# Oryza sativa DEAD-box ATP-dependent RNA helicase 52C (Os11g0599500)

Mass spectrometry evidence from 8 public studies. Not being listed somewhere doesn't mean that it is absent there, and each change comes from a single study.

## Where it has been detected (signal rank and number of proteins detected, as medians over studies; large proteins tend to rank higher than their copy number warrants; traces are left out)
* anther [rank 540 of 1700 (1 study)]
* leaf (Oryza sativa with Magnaporthe oryzae) [rank 1000 of 2300 (1 study)]
* shoot [rank 1500 of 4300 (1 study)]
* shoot (Oryza sativa with Rhizoctonia solani) [rank 1500 of 4300 (1 study)]
* seed [rank 1900 of 6000 (1 study)]
* leaf [rank 2300 of 6800 (6 studies, 570 to 6100)]

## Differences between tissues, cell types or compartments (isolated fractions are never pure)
* seed vs leaf, in Oryza sativa: 2.4x higher (n=3)